== APE4 Aspartyl aminopeptidase 4, Saccharomyces cerevisiae [P38821] ==

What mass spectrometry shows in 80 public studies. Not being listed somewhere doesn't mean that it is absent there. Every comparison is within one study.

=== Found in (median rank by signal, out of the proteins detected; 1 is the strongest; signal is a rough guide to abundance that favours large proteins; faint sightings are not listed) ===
  meiotic cells [rank 480 of 2600 (1 study)]
  colonies [rank 790 of 2500 (1 study)]
  cultured cells [rank 1000 of 3300 (68 studies, middle half 790 to 1400)]

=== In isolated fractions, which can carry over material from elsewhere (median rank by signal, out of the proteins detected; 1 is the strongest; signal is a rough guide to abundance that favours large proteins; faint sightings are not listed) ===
  cultured cells, vacuoles [rank 280 of 1600 (4 studies, 200 to 500)]
  cultured cells, vacuolar membrane [rank 380 of 2600 (1 study)]
  cultured cells, nucleus [rank 640 of 3400 (1 study)]
  cultured cells, soluble fraction [rank 720 of 2700 (1 study)]
  cultured cells, cytosol [rank 740 of 2600 (1 study)]

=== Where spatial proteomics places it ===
  vacuole [yeast cells]

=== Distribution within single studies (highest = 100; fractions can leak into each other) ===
  fractions of cultured cells: cytosol 100, 1,000 g pellet 64, 3,000 g pellet 60, 6,000 g pellet 33, down to 78,000 g pellet 5

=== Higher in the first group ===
  wild-type Saccharomyces cerevisiae cells grown in SCD medium | tunicamycin (4 h) vs untreated | 1.6× (n=4)
  Saccharomyces cerevisiae anchor-away strain cells | 42 °C for 30 min vs 25 °C, Hsf1-depleted Msn2/4-deleted cells | 2.1× (n=3)
  diploid SK1 budding yeast cells | 10 h vs 0 h in sporulation medium | 1.8× (n=3)
  clarified lysate of Saccharomyces cerevisiae BY4742 cells from log-phase culture | desiccated and rehydrated soluble fraction vs total lysate | 2× (n=3)
  Saccharomyces cerevisiae cells | ethanol vs glucose as carbon source, wild type | 2× (n=4)
  haploid Saccharomyces cerevisiae cells grown in SCD medium | prior heat shock vs no heat shock, 1 h glucose starvation | 1.7× (n=4)

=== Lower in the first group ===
  Saccharomyces cerevisiae chemostat cultures at dilution rate 0.2 per hour | nitrogen limitation (C/N 50) vs carbon limitation | 1.4× (n=2)
  mitochondria isolated from Saccharomyces cerevisiae YPH499 cells | Sam37 S194E,S199E,T201E phosphomimetic mutant vs wild type, both at 37 °C | 1.5× (n=4)

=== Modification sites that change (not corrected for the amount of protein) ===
  S401 phosphorylation (P38821): Saccharomyces cerevisiae wild-type cells grown in synthetic dextrose complete medium | nitrogen starvation vs exponential growth, wild type | 2.1× higher (n=6)